## Rattus norvegicus Anapc5 (Anaphase-promoting complex subunit 5)

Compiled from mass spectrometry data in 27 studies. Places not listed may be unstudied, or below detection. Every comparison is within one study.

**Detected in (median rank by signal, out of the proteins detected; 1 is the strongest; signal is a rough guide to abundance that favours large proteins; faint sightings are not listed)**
bone marrow mesenchymal stromal cells	#1600 of 7300 (1 study)
INS-1 832/13 cells	#1300 of 3200 (1 study)
RCS cells	#1400 of 3400 (1 study)
primitive heart tube	#2400 of 7100 (1 study)
lateral septum	#1800 of 3800 (1 study)
INS-1E cells	#3000 of 10000 (1 study)
heart primordium	#2700 of 7200 (1 study)
R28 cells	#2200 of 4200 (1 study)
PC12 cells	#2100 of 3600 (3 studies, 1200 to 2300)
astrocytes	#2100 of 3700 (1 study)
oligodendrocyte precursor cells	#2100 of 3400 (1 study)
cultured neuronal cells	#2900 of 6300 (1 study)
INS-1 cells	#2600 of 4600 (1 study)
cortical neurons	#2700 of 4700 (1 study)
thymus	#2500 of 3800 (1 study)
Sertoli cells	#2700 of 4400 (1 study)
hippocampus	#3600 of 6800 (2 studies, 3100 to 4000)
spermatocytes	#2900 of 4300 (1 study)
spermatids	#3000 of 4200 (1 study)
kidney	#4200 of 7600 (2 studies, 3000 to 5400)
cardiomyocytes	#3600 of 5500 (1 study)
heart	#4200 of 6700 (1 study)
NR8383 cells	#4100 of 6000 (1 study)
neurointermediate lobe of pituitary	#4600 of 7400 (2 studies, 4400 to 4800)

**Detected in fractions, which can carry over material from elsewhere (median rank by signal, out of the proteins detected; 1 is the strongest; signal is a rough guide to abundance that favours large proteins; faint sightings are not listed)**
INS-1E cells, membranes	#2600 of 9300 (1 study)

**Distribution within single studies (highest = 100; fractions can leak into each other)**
fractions of INS-1E cells: cytoplasm 100, membranes 81, whole 74, nucleus 38

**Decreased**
angiotumoroids of primary rat breast tumor cells co-cultured with adipose-derived microvascular fragments in low-attachment culture vs spheroids of primary rat breast tumor cells grown in low-attachment culture; angiotumoroid (tumor cells plus microvascular fragments) vs tumor cell spheroid: 1.9-fold (n=4)
angiotumoroids of primary rat breast tumor cells co-cultured with adipose-derived microvascular fragments in low-attachment culture vs spheroids of rat adipose-derived microvascular fragments grown in low-attachment culture; angiotumoroid (tumor cells plus microvascular fragments) vs microvascular fragment spheroid: 1.8-fold (n=4)

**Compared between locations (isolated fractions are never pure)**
Rattus norvegicus INS-1E cells; nucleus vs total lysate: 2-fold lower (n=3)